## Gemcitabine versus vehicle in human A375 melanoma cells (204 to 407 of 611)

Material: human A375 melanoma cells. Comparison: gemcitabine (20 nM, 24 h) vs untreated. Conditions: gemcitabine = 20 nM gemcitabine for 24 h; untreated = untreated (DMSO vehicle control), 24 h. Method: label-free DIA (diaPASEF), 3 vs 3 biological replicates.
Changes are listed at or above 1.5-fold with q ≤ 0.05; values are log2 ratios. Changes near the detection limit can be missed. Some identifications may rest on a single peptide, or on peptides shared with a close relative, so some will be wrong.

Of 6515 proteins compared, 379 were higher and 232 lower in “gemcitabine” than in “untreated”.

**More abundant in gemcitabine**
* CAVIN3, Caveolae-associated protein 3 [+0.9, 3/3 agree]
* HLA-H, Putative HLA class I histocompatibility antigen, alpha chain H [+0.9, 3/3 agree]
* EEF1E1, Eukaryotic translation elongation factor 1 epsilon-1 [+0.9, 3/3 agree]
* SOX9, Transcription factor SOX-9 [+0.9, 3/3 agree]
* HINT1, Adenosine 5'-monophosphoramidase HINT1 [+0.9, 3/3 agree]
* ATP5PD, ATP synthase peripheral stalk subunit d, mitochondrial [+0.9, 3/3 agree]
* PRCP, Lysosomal Pro-X carboxypeptidase [+0.9, 3/3 agree]
* PRC1, Protein regulator of cytokinesis 1 [+0.9, 3/3 agree]
* MPHOSPH6, M-phase phosphoprotein 6 [+0.9, 3/3 agree]
* TRIP6, Thyroid receptor-interacting protein 6 [+0.9, 3/3 agree]
* KRT8, Keratin, type II cytoskeletal 8 [+0.9, 3/3 agree]
* SOD1, Superoxide dismutase [Cu-Zn] [+0.9, 3/3 agree]
* PDLIM4, PDZ and LIM domain protein 4 [+0.9, 3/3 agree]
* IFT25, Intraflagellar transport protein 25 homolog [+0.9, 3/3 agree]
* CCP110, Centriolar coiled-coil protein of 110 kDa [+0.9, 3/3 agree]
* KCNN4, Intermediate conductance calcium-activated potassium channel protein 4 [+0.9, 3/3 agree]
* ARMC1, Armadillo repeat-containing protein 1 [+0.9, 3/3 agree]
* DENR, Density-regulated protein [+0.9, 3/3 agree]
* PAIP2, Polyadenylate-binding protein-interacting protein 2 [+0.9, 3/3 agree]
* VSNL1, Visinin-like protein 1 [+0.9, 3/3 agree]
* PTGES3, Prostaglandin E synthase 3 [+0.9, 3/3 agree]
* PCBD2, Pterin-4-alpha-carbinolamine dehydratase 2 [+0.9, 3/3 agree]
* ARPP19, cAMP-regulated phosphoprotein 19 [+0.9, 3/3 agree]
* LMBRD1, Lysosomal cobalamin transport escort protein LMBD1 [+0.9, 3/3 agree]
* KAZN, Kazrin [+0.9, 3/3 agree]
* SHFL, Shiftless antiviral inhibitor of ribosomal frameshifting protein [+0.9, 3/3 agree]
* HSPE1, 10 kDa heat shock protein, mitochondrial [+0.9, 3/3 agree]
* SELENOM, Selenoprotein M [+0.9, 3/3 agree]
* BUB1B, Mitotic checkpoint serine/threonine-protein kinase BUB1 beta [+0.9, 3/3 agree]
* PALM2AKAP2, PALM2-AKAP2 fusion protein [+0.9, 3/3 agree]
* ICAM1, Intercellular adhesion molecule 1 [+0.9, 3/3 agree]
* MYBL2, Myb-related protein B [+0.9, 3/3 agree]
* SDC1, Syndecan-1 [+0.9, 3/3 agree]
* VPS28, Vacuolar protein sorting-associated protein 28 homolog [+0.8, 3/3 agree]
* CHMP6, Charged multivesicular body protein 6 [+0.8, 3/3 agree]
* INCENP, Inner centromere protein [+0.8, 3/3 agree]
* HSPB1, Heat shock protein beta-1 [+0.8, 3/3 agree]
* CD320, CD320 antigen [+0.8, 3/3 agree]
* RPA2, Replication protein A 32 kDa subunit [+0.8, 3/3 agree]
* NDUFA8, NADH dehydrogenase [ubiquinone] 1 alpha subcomplex subunit 8 [+0.8, 3/3 agree]
* PHF5A, PHD finger-like domain-containing protein 5A [+0.8, 3/3 agree]
* PEA15, Astrocytic phosphoprotein PEA-15 [+0.8, 3/3 agree]
* TGFB1I1, Transforming growth factor beta-1-induced transcript 1 protein [+0.8, 3/3 agree]
* IFI30, Gamma-interferon-inducible lysosomal thiol reductase [+0.8, 3/3 agree]
* ACP5, Tartrate-resistant acid phosphatase type 5 [+0.8, 3/3 agree]
* PDLIM2, PDZ and LIM domain protein 2 [+0.8, 3/3 agree]
* LYAR, Cell growth-regulating nucleolar protein [+0.8, 3/3 agree]
* CMSS1, Protein CMSS1 [+0.8, 3/3 agree]
* CCDC90B, Coiled-coil domain-containing protein 90B, mitochondrial [+0.8, 3/3 agree]
* RRM2, Ribonucleoside-diphosphate reductase subunit M2 [+0.8, 3/3 agree]
* COA7, Cytochrome c oxidase assembly factor 7 [+0.8, 3/3 agree]
* NEXN, Nexilin [+0.8, 3/3 agree]
* DRAP1, Dr1-associated corepressor [+0.8, 3/3 agree]
* FAIM, Fas apoptotic inhibitory molecule 1 [+0.8, 3/3 agree]
* URM1, Ubiquitin-related modifier 1 [+0.8, 3/3 agree]
* NECAP2, Adaptin ear-binding coat-associated protein 2 [+0.8, 3/3 agree]
* NR2E3, Photoreceptor-specific nuclear receptor [+0.8, 3/3 agree]
* NUP62, Nuclear pore glycoprotein p62 [+0.8, 3/3 agree]
* PIEZO1, Piezo-type mechanosensitive ion channel component 1 [+0.8, 2/2 agree]
* LAD1, Ladinin-1 [+0.8, 3/3 agree]
* MRPL41, Large ribosomal subunit protein mL41 [+0.8, 3/3 agree]
* IRF2, Interferon regulatory factor 2 [+0.8, 3/3 agree]
* XPA, DNA repair protein complementing XP-A cells [+0.8, 3/3 agree]
* ETV6, Transcription factor ETV6 [+0.8, 3/3 agree]
* MMP14, Matrix metalloproteinase-14 [+0.8, 3/3 agree]
* ARL8B, ADP-ribosylation factor-like protein 8B [+0.8, 3/3 agree]
* RBM4B, RNA-binding protein 4B [+0.8, 3/3 agree]
* DFFA, DNA fragmentation factor subunit alpha [+0.8, 3/3 agree]
* DNASE2, Deoxyribonuclease-2-alpha [+0.8, 3/3 agree]
* GADD45GIP1, Large ribosomal subunit protein mL64 [+0.8, 3/3 agree]
* POMK, Protein O-mannose kinase [+0.8, 3/3 agree]
* ETAA1, Ewing's tumor-associated antigen 1 [+0.8, 3/3 agree]
* NCSTN, Nicastrin [+0.8, 3/3 agree]
* ZFYVE19, Abscission/NoCut checkpoint regulator [+0.8, 3/3 agree]
* NGFR, Tumor necrosis factor receptor superfamily member 16 [+0.8, 3/3 agree]
* VSIR, V-type immunoglobulin domain-containing suppressor of T-cell activation [+0.8, 3/3 agree]
* EAPP, E2F-associated phosphoprotein [+0.8, 3/3 agree]
* BLOC1S6, Biogenesis of lysosome-related organelles complex 1 subunit 6 [+0.8, 3/3 agree]
* CSRP2, Cysteine and glycine-rich protein 2 [+0.8, 3/3 agree]
* NAA38, N-alpha-acetyltransferase 38, NatC auxiliary subunit [+0.8, 3/3 agree]
* RALY, RNA-binding protein Raly [+0.8, 3/3 agree]
* WIPI2, WD repeat domain phosphoinositide-interacting protein 2 [+0.8, 3/3 agree]
* HNRNPAB, Heterogeneous nuclear ribonucleoprotein A/B [+0.7, 3/3 agree]
* LSM14B, Protein LSM14 homolog B [+0.7, 3/3 agree]
* RAP2C, Ras-related protein Rap-2c [+0.7, 2/2 agree]
* BOLA2, BolA-like protein 2 [+0.7, 3/3 agree]
* MCRIP2, MAPK regulated corepressor interacting protein 2 [+0.7, 3/3 agree]
* TNFRSF10B, Tumor necrosis factor receptor superfamily member 10B [+0.7, 3/3 agree]
* MICALL1, MICAL-like protein 1 [+0.7, 3/3 agree]
* CD81, CD81 antigen [+0.7, 3/3 agree]
* BDH1, D-beta-hydroxybutyrate dehydrogenase, mitochondrial [+0.7, 3/3 agree]
* ADGRG6, Adhesion G-protein coupled receptor G6 [+0.7, 3/3 agree]
* HLA-DPA1, HLA class II histocompatibility antigen, DP alpha 1 chain [+0.7, 3/3 agree]
* PPIF, Peptidyl-prolyl cis-trans isomerase F, mitochondrial [+0.7, 3/3 agree]
* CIRBP, Cold-inducible RNA-binding protein [+0.7, 3/3 agree]
* FGD1, FYVE, RhoGEF and PH domain-containing protein 1 [+0.7, 2/2 agree]
* EIF4EBP2, Eukaryotic translation initiation factor 4E-binding protein 2 [+0.7, 3/3 agree]
* BTF3L4, Transcription factor BTF3 homolog 4 [+0.7, 3/3 agree]
* LIMA1, LIM domain and actin-binding protein 1 [+0.7, 3/3 agree]
* MEA1, Male-enhanced antigen 1 [+0.7, 3/3 agree]
* CTSL, Procathepsin L [+0.7, 3/3 agree]
* OSTM1, Osteopetrosis-associated transmembrane protein 1 [+0.7, 3/3 agree]

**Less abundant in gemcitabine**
* RAB5B, Ras-related protein Rab-5B [-0.8, 3/3 agree]
* VWA8, von Willebrand factor A domain-containing protein 8 [-0.8, 3/3 agree]
* UBA5, Ubiquitin-like modifier-activating enzyme 5 [-0.8, 3/3 agree]
* MGST2, Microsomal glutathione S-transferase 2 [-0.7, 3/3 agree]
* SHPRH, E3 ubiquitin-protein ligase SHPRH [-0.7, 2/2 agree]
* LRWD1, Leucine-rich repeat and WD repeat-containing protein 1 [-0.7, 3/3 agree]
* FARP1, FERM, ARHGEF and pleckstrin domain-containing protein 1 [-0.7, 3/3 agree]
* DDX28, Probable ATP-dependent RNA helicase DDX28 [-0.7, 3/3 agree]
* RBM45, RNA-binding protein 45 [-0.7, 2/2 agree]
* VAMP4, Vesicle-associated membrane protein 4 [-0.7, 3/3 agree]
* ARHGAP10, Rho GTPase-activating protein 10 [-0.7, 3/3 agree]
* KRIT1, Krev interaction trapped protein 1 [-0.7, 3/3 agree]
* PKNOX1, Homeobox protein PKNOX1 [-0.7, 3/3 agree]
* SLC6A6, Sodium- and chloride-dependent taurine transporter [-0.7, 3/3 agree]
* PAPOLG, Poly(A) polymerase gamma [-0.7, 3/3 agree]
* NKD2, Protein naked cuticle homolog 2 [-0.7, 3/3 agree]
* TM7SF3, Transmembrane 7 superfamily member 3 [-0.7, 3/3 agree]
* ATP11A, Phospholipid-transporting ATPase IH [-0.7, 3/3 agree]
* C2CD5, C2 domain-containing protein 5 [-0.7, 3/3 agree]
* PARP12, Protein mono-ADP-ribosyltransferase PARP12 [-0.7, 3/3 agree]
* COASY, Bifunctional coenzyme A synthase [-0.7, 3/3 agree]
* GPR180, Integral membrane protein GPR180 [-0.7, 3/3 agree]
* ASNS, Asparagine synthetase [glutamine-hydrolyzing] [-0.7, 3/3 agree]
* ORC4, Origin recognition complex subunit 4 [-0.7, 3/3 agree]
* EME1, Structure-specific endonuclease subunit EME1 [-0.7, 3/3 agree]
* THUMPD3, tRNA (guanine(6)-N(2))-methyltransferase THUMP3 [-0.7, 3/3 agree]
* CDYL, Chromodomain Y-like protein [-0.7, 3/3 agree]
* MSL2, E3 ubiquitin-protein ligase MSL2 [-0.7, 2/2 agree]
* INPP4B, Inositol polyphosphate 4-phosphatase type II [-0.7, 3/3 agree]
* PARS2, Probable proline--tRNA ligase, mitochondrial [-0.7, 3/3 agree]
* URB2, Unhealthy ribosome biogenesis protein 2 homolog [-0.7, 3/3 agree]
* SCD, Stearoyl-CoA desaturase [-0.7, 3/3 agree]
* ALG5, Dolichyl-phosphate beta-glucosyltransferase [-0.7, 3/3 agree]
* CCNDBP1, Cyclin-D1-binding protein 1 [-0.7, 2/2 agree]
* NISCH, Nischarin [-0.7, 2/2 agree]
* DTWD1, tRNA-uridine aminocarboxypropyltransferase 1 [-0.7, 3/3 agree]
* ELMO2, Engulfment and cell motility protein 2 [-0.7, 3/3 agree]
* TRIP12, E3 ubiquitin-protein ligase TRIP12 [-0.7, 3/3 agree]
* FAM8A1, Protein FAM8A1 [-0.7, 2/2 agree]
* RPS28, Small ribosomal subunit protein eS28 [-0.7, 3/3 agree]
* DISC1, Disrupted in schizophrenia 1 protein [-0.7, 3/3 agree]
* MAP3K1, Mitogen-activated protein kinase kinase kinase 1 [-0.7, 3/3 agree]
* PMS2CL, Protein PMS2CL [-0.7, 3/3 agree]
* ABL2, Tyrosine-protein kinase ABL2 [-0.7, 3/3 agree]
* MARK3, MAP/microtubule affinity-regulating kinase 3 [-0.7, 3/3 agree]
* H1-5, Histone H1.5 [-0.7, 3/3 agree]
* HEATR3, HEAT repeat-containing protein 3 [-0.7, 3/3 agree]
* KBTBD4, Kelch repeat and BTB domain-containing protein 4 [-0.7, 3/3 agree]
* H1-0, Histone H1.0 [-0.7, 3/3 agree]
* SLC7A5, Large neutral amino acids transporter small subunit 1 [-0.7, 3/3 agree]
* GNPDA2, Glucosamine-6-phosphate deaminase 2 [-0.7, 3/3 agree]
* TRIT1, tRNA dimethylallyltransferase [-0.7, 2/2 agree]
* WDR47, WD repeat-containing protein 47 [-0.7, 3/3 agree]
* GID4, Glucose-induced degradation protein 4 homolog [-0.7, 2/2 agree]
* SBNO1, Protein strawberry notch homolog 1 [-0.7, 3/3 agree]
* TMX2, Thioredoxin-related transmembrane protein 2 [-0.7, 3/3 agree]
* AFG2B, ATPase family gene 2 protein homolog B [-0.7, 3/3 agree]
* PRAF2, PRA1 family protein 2 [-0.7, 3/3 agree]
* RAD54L2, Helicase ARIP4 [-0.7, 3/3 agree]
* ABCD4, Lysosomal cobalamin transporter ABCD4 [-0.7, 3/3 agree]
* HSPA8, Heat shock cognate 71 kDa protein [-0.7, 3/3 agree]
* VPS33B, Vacuolar protein sorting-associated protein 33B [-0.7, 3/3 agree]
* LRCH1, Leucine-rich repeat and calponin homology domain-containing protein 1 [-0.7, 3/3 agree]
* MARS2, Methionine--tRNA ligase, mitochondrial [-0.7, 3/3 agree]
* JAGN1, Protein jagunal homolog 1 [-0.7, 2/2 agree]
* BMPR1A, Bone morphogenetic protein receptor type-1A [-0.6, 3/3 agree]
* LIX1L, LIX1-like protein [-0.6, 3/3 agree]
* BAZ2A, Bromodomain adjacent to zinc finger domain protein 2A [-0.6, 3/3 agree]
* PTPRA, Receptor-type tyrosine-protein phosphatase alpha [-0.6, 3/3 agree]
* INTS1, Integrator complex subunit 1 [-0.6, 3/3 agree]
* TUBGCP4, Gamma-tubulin complex component 4 [-0.6, 2/2 agree]
* POLD1, DNA polymerase delta catalytic subunit [-0.6, 3/3 agree]
* FBXO7, F-box only protein 7 [-0.6, 3/3 agree]
* FOXD3, Forkhead box protein D3 [-0.6, 3/3 agree]
* CTU1, Cytoplasmic tRNA 2-thiolation protein 1 [-0.6, 3/3 agree]
* AHCYL2, Adenosylhomocysteinase 3 [-0.6, 3/3 agree]
* EIF4A1, Eukaryotic initiation factor 4A-I [-0.6, 3/3 agree]
* TBPL1, TATA box-binding protein-like 1 [-0.6, 3/3 agree]
* RUNDC1, RUN domain-containing protein 1 [-0.6, 3/3 agree]
* ZNF22, Zinc finger protein 22 [-0.6, 3/3 agree]
* SEC24B, Protein transport protein Sec24B [-0.6, 3/3 agree]
* KLF13, Krueppel-like factor 13 [-0.6, 3/3 agree]
* GNAI3, Guanine nucleotide-binding protein G(i) subunit alpha-3 [-0.6, 3/3 agree]
* FIBP, Acidic fibroblast growth factor intracellular-binding protein [-0.6, 3/3 agree]
* MYO1F, Unconventional myosin-If [-0.6, 3/3 agree]
* CAPN7, Calpain-7 [-0.6, 3/3 agree]
* ACOX3, Peroxisomal acyl-coenzyme A oxidase 3 [-0.6, 3/3 agree]
* AMOTL2, Angiomotin-like protein 2 [-0.6, 3/3 agree]
* MED13, Mediator of RNA polymerase II transcription subunit 13 [-0.6, 3/3 agree]
* CNNM3, Metal transporter CNNM3 [-0.6, 3/3 agree]
* PACS1, Phosphofurin acidic cluster sorting protein 1 [-0.6, 3/3 agree]
* XPO7, Exportin-7 [-0.6, 3/3 agree]
* CARM1, Histone-arginine methyltransferase CARM1 [-0.6, 3/3 agree]
* SMAD2, Mothers against decapentaplegic homolog 2 [-0.6, 3/3 agree]
* EXOC6, Exocyst complex component 6 [-0.6, 3/3 agree]
* GYS2, Glycogen [starch] synthase, liver [-0.6, 3/3 agree]
* ARPC4, Actin-related protein 2/3 complex subunit 4 [-0.6, 3/3 agree]
* BAHD1, Bromo adjacent homology domain-containing 1 protein [-0.6, 3/3 agree]
* RLIM, E3 ubiquitin-protein ligase RLIM [-0.6, 3/3 agree]
* VPS51, Vacuolar protein sorting-associated protein 51 homolog [-0.6, 3/3 agree]
* XAB2, Pre-mRNA-splicing factor SYF1 [-0.6, 3/3 agree]
* KANSL3, KAT8 regulatory NSL complex subunit 3 [-0.6, 3/3 agree]